Title: PWWP2A PWWP domain-containing protein 2A in Homo sapiens

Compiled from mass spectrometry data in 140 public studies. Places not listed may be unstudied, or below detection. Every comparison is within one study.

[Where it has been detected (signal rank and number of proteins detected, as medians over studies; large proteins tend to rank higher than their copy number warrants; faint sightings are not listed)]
  PEO1 cells; no. 2300 of 6300 (1 study)
  embryonic stem cells; no. 2700 of 8000 (4 studies, 2500 to 3000)
  germinal vesicle oocytes; no. 2400 of 6000 (1 study)
  hESC-derived organoids; no. 2800 of 7200 (1 study)
  NCI-H929 cells; no. 3100 of 8500 (1 study)
  OCI-Ly1 cells; no. 3000 of 7900 (1 study)
  OV231 cells; no. 2900 of 7200 (1 study)
  2-cell embryo; no. 2700 of 6100 (1 study)
  RKO cells; no. 3300 of 7000 (1 study)
  NCI-H660 cells; no. 3900 of 9500 (1 study)
  VL-17A cells; no. 3200 of 6100 (1 study)
  D283 Med cells; no. 4000 of 9600 (1 study)
  NALM-6 cells; no. 3800 of 8100 (1 study)
  HEK293 cells; no. 3800 of 8100 (7 studies, 3000 to 6500)
  prostate cancer cells; no. 4200 of 9600 (1 study)
  RC-K8 cells; no. 3800 of 7800 (1 study)
  induced pluripotent stem cells; no. 3800 of 7700 (12 studies, middle half 2900 to 4300)
  SW620 cells; no. 3800 of 7900 (1 study)
  HepG2 cells; no. 4100 of 8900 (2 studies, 2300 to 5800)
  cultured breast cell line; no. 3600 of 6900 (1 study)
  Huh7 cells (Homo sapiens with Severe acute respiratory syndrome coronavirus 2); no. 3800 of 7600 (1 study)
  iPSC-derived neural cells; no. 4000 of 8300 (1 study)
  293T cells (Homo sapiens with Severe acute respiratory syndrome coronavirus 2); no. 3800 of 7600 (1 study)
  iPSC-derived neurons; no. 3800 of 7500 (4 studies, 2400 to 5300)
  iPSC-derived astrocytes (Homo sapiens with JC polyomavirus); no. 3900 of 7600 (1 study)
  mammary epithelial and breast cancer cell lines; no. 2900 of 4300 (1 study)
  LM2 cells; no. 3900 of 7400 (1 study)
  THP-1 cells; no. 3800 of 7100 (1 study)
  293T cells; no. 4000 of 7600 (1 study)
  DKFZ-BT40 cells; no. 3500 of 5600 (1 study)
  iPSC-derived cardiomyocytes; no. 4900 of 11000 (1 study)
  LNCaP cells; no. 4400 of 8800 (1 study)
  HEK293T cells; no. 4200 of 7500 (10 studies, middle half 3600 to 5300)
  KM12 cells; no. 4000 of 6700 (1 study)
  embryoid bodies; no. 4200 of 7200 (1 study)
  SW480 cells; no. 4600 of 8500 (2 studies, 3600 to 5600)
  KCNR cells; no. 4700 of 8700 (1 study)
  JJN-3 cells; no. 4600 of 8400 (1 study)
  OVCAR-3 cells; no. 4700 of 8700 (2 studies, 3100 to 6300)
  iPS cells; no. 4300 of 7100 (2 studies, 3000 to 5500)
  MDA-MB-231 cells; no. 4700 of 8500 (2 studies, 3500 to 5800)
  iPSC-derived neuronal cells; no. 4400 of 7600 (1 study)
  SEM cells; no. 4600 of 8100 (1 study)
  HAP1 cells; no. 4600 of 7800 (2 studies, 4200 to 5000)
  iPSC-derived cardiac cells; no. 4300 of 6800 (1 study)
  Mast97 cells; no. 4900 of 8700 (1 study)
  trophectoderm-like cells; no. 4900 of 8600 (1 study)
  SH-SY5Y cells; no. 5100 of 9400 (5 studies, 4300 to 6500)
  A549 cells (Homo sapiens with Influenza A virus); no. 4900 of 8600 (1 study)
  umbilical vein endothelial cells; no. 4300 of 6500 (1 study)
  T-ALL cells; no. 4600 of 7500 (1 study)
  A549 cells; no. 5000 of 8700 (2 studies, 3800 to 6200)
  HFFF-TERT fibroblasts (Homo sapiens with human cytomegalovirus); no. 4600 of 7300 (1 study)
  MCF7 cells; no. 4800 of 7800 (5 studies, 3800 to 5500)
  MAST109 cells; no. 5100 of 8700 (1 study)
  22Rv1 cells; no. 4700 of 7300 (1 study)
  induced neurons; no. 4500 of 6700 (2 studies, 3800 to 5100)
  NB1 cells; no. 5000 of 8300 (2 studies, 4100 to 5800)
  TT cells; no. 4900 of 8100 (1 study)
  foreskin fibroblasts; no. 5200 of 9000 (1 study)
  Caco-2 cells (Homo sapiens with Severe acute respiratory syndrome coronavirus 2); no. 4700 of 7400 (1 study)
  K562 cells; no. 5000 of 8100 (3 studies, 3500 to 5300)
  MIA PaCa-2 cells; no. 4600 of 7000 (1 study)
  LPS141 cells; no. 5100 of 8200 (1 study)
  KBM-7 cells; no. 4900 of 7500 (1 study)
  mesenchymal stem cells; no. 4900 of 7500 (1 study)
  CD4+ T cells; no. 4900 of 7700 (1 study)
  Jurkat cells; no. 5100 of 7900 (2 studies, 4900 to 5300)
  SK-MEL-147 cells; no. 5200 of 8000 (1 study)
  MM.1S cells; no. 5300 of 8300 (1 study)
  HT-29 cells; no. 5600 of 9100 (3 studies, 2300 to 6200)
  Caco-2 cells; no. 5000 of 7400 (1 study)
  PC-3 cells; no. 5600 of 9000 (1 study)
  MCF7 and T47D cells; no. 5100 of 7400 (1 study)
  U937 cells; no. 5100 of 7300 (1 study)
  BLM cells; no. 5200 of 7700 (1 study)
  Calu-3 cells; no. 5100 of 7400 (1 study)
  HT-1080 cells; no. 5600 of 8900 (1 study)
  Flp-In T-REx 293 cells; no. 5500 of 8300 (1 study)
  SK-MEL-2 cells; no. 5400 of 8000 (1 study)
  A431 cells; no. 5400 of 7900 (1 study)
  1321N1 cells; no. 6400 of 11000 (1 study)
  HCT116 cells; no. 5500 of 7800 (5 studies, 3200 to 7200)
  PANC-1 cells; no. 5700 of 8400 (1 study)
  LS180 cells; no. 6600 of 11000 (1 study)
  Merkel cell carcinoma xenograft tumor (Homo sapiens with Mus musculus); no. 6800 of 11000 (1 study)
  lymphoma cell lines; no. 6300 of 9100 (1 study)

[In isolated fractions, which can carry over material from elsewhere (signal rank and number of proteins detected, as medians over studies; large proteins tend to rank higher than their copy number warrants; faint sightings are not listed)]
  Huh7 cells, nucleus; no. 1000 of 4200 (1 study)
  RPE1 cells, chromatin; no. 1200 of 4600 (1 study)

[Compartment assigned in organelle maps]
  nucleus; NCI-H1975 cells, NCI-H2009 cells, NCI-H727 cells, HEK293 cells, iNeurons
  nucleus, including nucleolus; HCC827 cells, MCF7 cells, NCI-H322 cells, U251 cells

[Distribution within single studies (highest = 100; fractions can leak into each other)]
  CAL-51 cells 100, MCF7 cells 66, MDA-MB-157 cells 53, SUM149PT cells 52, down to HCC38 cells 26
  induced pluripotent stem cells 100, embryoid bodies 62, foreskin fibroblasts 25
  induced pluripotent stem cells 100, HT-29 cells 61, RKO cells 37
  embryonic stem cells 100, embryoid bodies 68, foreskin fibroblasts 34
  embryonic stem cells 100, embryoid bodies 59, foreskin fibroblasts 41
  induced pluripotent stem cells 100, iPSC-derived endothelial cells 7
  fractions of neural stem cells: nucleus 100, whole 19, cytosol 6

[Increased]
  primary B cells isolated from human peripheral blood and cultured | EBV infection (14 days) vs uninfected | 1.4x (n=3)
  human HT-1080 cells | NCGC-6782 (1 µM, 24 h) vs DMSO | 3.8x (n=4)
  human induced pluripotent stem cells 201B7 vs human dermal fibroblasts HDF1388 in culture | iPSC 201B7 vs parental dermal fibroblasts | quantified only in iPSC (n=3)
  human induced pluripotent stem cells differentiated into keratinocytes in culture | passage 0 vs day 17 of differentiation | 1.7x (n=5)
  human NGN3-inducible iPSC-derived neurons (NGN3m line) differentiated in culture | day 5 vs day 0 of doxycycline-induced NGN3 differentiation | 1.7x (n=3)
  human NGN3-inducible iPSC-derived neurons (NGN3m line) differentiated in culture | day 5 vs day 3 of doxycycline-induced NGN3 differentiation | 2x (n=3)
  human Ff-I01 iPSCs differentiated into hepatocyte-like cells in 2D culture | day 7 of differentiation vs day 0 iPSCs | 1.3x (n=3)
  human U251 glioblastoma cells under continuous temozolomide treatment | temozolomide for 10 days vs untreated | 1.6x (n=5)
  chromatin fraction of human U2OS cells | H2O2 (60 min) vs untreated | 2.6x (n=4)

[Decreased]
  human 1BR3-hTERT immortalized fibroblasts | 6 Gy irradiation (48 h) vs untreated, in PBRM1 knockout cells | 1.4x (n=2)
  10-week cortical organoids differentiated from human induced pluripotent stem cells vs human induced pluripotent stem cells (UCLiOO017-A-1 line) | cortical organoids (IDMA medium) vs undifferentiated iPSCs | quantified only in iPSC (n=3)
  embryoid bodies differentiated from human hi12 iPSCs vs human hi12 induced pluripotent stem cells | embryoid bodies vs iPSCs | 1.6x (n=3)
  embryoid bodies differentiated from human H9 embryonic stem cells vs human H9 embryonic stem cells | embryoid body differentiation vs undifferentiated stem cells | 1.5x (n=3)
  embryoid bodies differentiated from human HS980 embryonic stem cells vs human HS980 embryonic stem cells | embryoid body differentiation vs undifferentiated stem cells | 1.7x (n=3)
  human HEK293T cells | chronic heat stress 39 °C for 4 days vs 37 °C, Hsp90α knockout | 1.6x (n=3)
  human HEK293T cells | cysteine-free medium vs complete medium (24 h) | 1.6x (n=4)
  CD34-positive hematopoietic stem cells from mobilized peripheral blood of healthy donors, expanded in vitro | 14 days on 3D PDMS scaffolds vs day 0 | 2.3x (n=4)
  NP-40-insoluble fraction of human IMR90 lung fibroblasts | replicative senescent vs proliferative | 1.6x (n=4)
  proliferative early-passage human IMR90 lung fibroblasts | Inflachromene (5 days) vs untreated | 1.8x (n=3)
  proliferative early-passage human IMR90 lung fibroblasts | serum starvation (0.01% FBS, 1 day) vs complete medium | 2.1x (n=3)
  induced hepatocytes differentiated from human iPSCs in culture vs human induced pluripotent stem cells | induced hepatocytes vs iPSCs, both control | quantified only in iPSC control (n=5)
  H9 human embryonic stem cells differentiating into induced neurons by NGN2 induction | day 1 vs day 0 of neuronal differentiation | 1.5x (n=2)
  H9 human embryonic stem cells differentiating into induced neurons by NGN2 induction | day 2 vs day 0 of neuronal differentiation | 2.1x (n=2)
  H9 human embryonic stem cells differentiating into induced neurons by NGN2 induction | day 4 vs day 0 of neuronal differentiation | 2.4x (n=2)
  H9 human embryonic stem cells differentiating into induced neurons by NGN2 induction | day 6 vs day 0 of neuronal differentiation | 2.4x (n=2); this study has 3 more such comparisons
  human H9 embryonic stem cell-derived induced neurons at day 20 of differentiation | ATG12 knockout vs wild type | 1.4x (n=4)
  human iPSC-derived cells carrying doxycycline-inducible NGN2, cultured feeder-free | day 7 of neuronal induction vs undifferentiated iPSCs | 2.3x (n=3)
  human iPSC-derived cells carrying doxycycline-inducible NGN2, cultured feeder-free | day 14 of neuronal induction vs undifferentiated iPSCs | 2.5x (n=3)
  human iPSC-derived endothelial cells vs human induced pluripotent stem cells | iPSC-derived endothelial cells (day 21) vs undifferentiated iPSCs | 14x (n=3)
  human induced pluripotent stem cells differentiated into keratinocytes in culture | day 17 of differentiation vs day 0 | 5.6x (n=5)
  human KOLF2.1J iPSCs differentiated into neurons in culture | day 14 of neuronal differentiation vs undifferentiated iPSCs | 2x (n=5)
  human KOLF2.1J iPSCs differentiated into neurons in culture | day 21 of neuronal differentiation vs undifferentiated iPSCs | 1.7x (n=5)
  human KOLF2.1J iPSCs differentiated into neurons in culture | day 28 of neuronal differentiation vs undifferentiated iPSCs | 2.2x (n=5)
  human Ff-I01 iPSCs differentiated into hepatocyte-like cells in 2D culture | day 13 of differentiation vs day 0 iPSCs | 1.7x (n=3)
  human Ff-I01 iPSCs differentiated into hepatocyte-like cells in 2D culture | day 17 of differentiation vs day 0 iPSCs | 2.2x (n=2)
  human Ff-I01 iPSCs differentiated into hepatocyte-like cells in 2D culture | day 21 of differentiation vs day 0 iPSCs | 2.8x (n=3)
  NP-40-soluble proteins of human K562 cells | heat shock (2 h recovery) vs mock shock | 2.1x (n=3)
  human LM3 hepatocellular carcinoma cells | MALAT1 knockdown vs negative control | quantified only in control (n=3)
  human MCF7 breast cancer cells | long-term estrogen-deprived (LTED) cells in their own estrogen-free medium vs parental cells in normal medium | 1.5x (n=3)
  human MDA-MB-231 breast cancer cells | CD44 siRNA knockdown vs control | 1.6x (n=3)
  human MDA-MB-231 breast cancer cells | palbociclib (7 days) vs DMSO, in serum-containing medium | 3.8x (n=2)
  human MDA-MB-231 breast cancer cells | palbociclib (7 days) vs DMSO, serum-free medium for the last 24 h | 3.1x (n=3)
  human MDA-MB-468 breast cancer cells | CD44 siRNA knockdown vs control | 1.4x (n=3)
  human PaTu-8902 pancreatic cancer cells | 5 uM brequinar (7 days) vs DMSO | 1.3x (n=3)
  human RPE1 cells arrested in G1 with palbociclib | palbociclib 6 days vs 2 days | 2x (n=3)
  human RPE1 cells arrested in G1 with palbociclib | palbociclib alone (enlarged) vs palbociclib plus Torin1 for 6 days | 1.8x (n=3)
  human SH-SY5Y neuroblastoma cells | FT671 vs DMSO, undifferentiated | 5.9x (n=3)
  PMA-differentiated human THP-1 macrophages | MVA infection (12 h) vs mock-infected (12 h) | 1.5x (n=2)
  human WI-38 fibroblast cells | aging vs control | 3.9x

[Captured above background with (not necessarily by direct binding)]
  anti-FLAG pull-downs from human HAP1 cells | HDAC1-FLAG pull-down vs control pull-down | quantified only in HDAC1-FLAG (n=3)
  human 293T cells | organic solvent extraction followed by Ti4+-IMAC capture vs total cell lysate | quantified only in Ti4+-IMAC capture (n=3)
  anti-FLAG pull-downs from nuclear extract of human induced pluripotent stem cells | MBD3-3xFLAG pull-down vs untagged control pull-down | quantified only in MBD3-FLAG (n=3)
  His6-tagged bait pull-downs on m-IMAC columns from human MCF-7 cell lysate | His6-Max pull-down vs His6-GFP control pull-down | 3.1x (n=3, technical repeats)

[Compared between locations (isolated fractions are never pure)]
  Homo sapiens CD4+ T cells | nucleus vs cytosol, resting cells | 5.6x higher (n=3)
  Homo sapiens | fibroblasts vs iPSCs | 4x lower (n=3)
  Homo sapiens | foreskin fibroblasts vs H9 embryonic stem cells | 2.9x lower (n=3)
  Homo sapiens | foreskin fibroblasts vs HS980 embryonic stem cells | 2.4x lower (n=3)
  human HEK293T cells expressing cleavable epitope-tagged SEC61b | microsomes vs cell lysate | 1.4x lower (n=3)
  Homo sapiens | HT-29 cells vs iPSCs | 1.7x lower (n=3)
  human neural stem cells | nucleus vs whole cell input | 4.8x higher (n=4)
  human neural stem cells | nucleus vs cytosol | 17x higher (n=4)
  Homo sapiens | RKO cells vs iPSCs | 2.7x lower (n=3)

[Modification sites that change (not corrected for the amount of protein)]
  S116 and/or S119 phosphorylation (Q96N64): human OVCAR5 ovarian cancer cells | cisplatin for 24 h vs untreated, V5 control cells | 2.9x higher (n=4)
  S116 and/or S119 phosphorylation (Q96N64): human OVCAR5 ovarian cancer cells | cisplatin for 24 h vs untreated, V5-CT45 cells | 4.2x higher (n=4)
  S525 phosphorylation (Q96N64): human BL-2 Burkitt lymphoma cells | 30 min anti-IgM stimulation vs unstimulated, both with DMSO solvent | 1.4x lower (n=2)
  S525 phosphorylation (Q96N64): human NCI-H358 lung cancer cells | MRTX1257 (24 h) vs DMSO | 1.7x lower (n=4)
  S525 phosphorylation (Q96N64): human OVCAR5 ovarian cancer cells | cisplatin for 24 h vs untreated, V5 control cells | quantified only in V5 cisplatin 24h (n=4)
  S525 phosphorylation (Q96N64): human pluripotent stem cells differentiating into cerebral organoids | 4 days vs 0 min of differentiation | 1.4x lower (n=4)
  S525 phosphorylation (Q96N64): human pluripotent stem cells differentiating into cerebral organoids | 8 days vs 0 min of differentiation | 2.2x lower (n=4)
  S525 phosphorylation (Q96N64): human U251 glioblastoma cells | 10 µM ALGERNON (72 h) vs untreated | 1.5x higher (n=4)
  S81 phosphorylation (Q96N64): human retinal pigment epithelial cells | okadaic acid vs untreated | 1.5x lower (n=3)
  S81 phosphorylation (Q96N64): human pluripotent stem cells differentiating into cerebral organoids | 4 days vs 0 min of differentiation | 1.5x higher (n=4)
  S81 phosphorylation (Q96N64): human pluripotent stem cells differentiating into cerebral organoids | 8 days vs 0 min of differentiation | 1.5x higher (n=4)
  S81 phosphorylation (Q96N64): human SW-480 colorectal adenocarcinoma cells | LB-100 (4 µM, 12 h) vs untreated | 1.7x lower (n=4)
  S81 phosphorylation (Q96N64): human SW837 colorectal cancer cells | MRTX1257 (72 h) vs DMSO | 1.7x lower (n=4)